RhoGAP68F Rho GTPase-activating protein 68F in Drosophila melanogaster [Q9VTU3]

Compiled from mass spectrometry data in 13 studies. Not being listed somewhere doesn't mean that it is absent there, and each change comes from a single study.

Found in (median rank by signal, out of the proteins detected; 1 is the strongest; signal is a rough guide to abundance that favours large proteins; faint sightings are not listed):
- prepupa  rank 1900 of 6900 (1 study)
- S2R+ cells  rank 1500 of 4200 (1 study)
- larva  rank 1800 of 5100 (2 studies, 1600 to 2100)
- embryo  rank 1100 of 1600 (1 study)
- midgut  rank 1200 of 1900 (2 studies, 970 to 1400)
- head  rank 2200 of 5300 (3 studies)
- testis  rank 2400 of 5700 (1 study)
- preblastoderm embryo extract  rank 1600 of 2500 (1 study)

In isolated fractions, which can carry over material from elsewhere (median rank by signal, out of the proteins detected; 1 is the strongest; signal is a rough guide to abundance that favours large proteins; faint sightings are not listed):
- S2 cells, lipid droplets  rank 980 of 4100 (1 study)

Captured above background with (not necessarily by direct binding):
- active TurboID-Rab2 Q65L vs inactive TurboID-Rab2 S20N, in streptavidin pull-downs of biotinylated proteins from flies with pan-neuronal expression of TurboID-Rab2: 3.7× (n=4)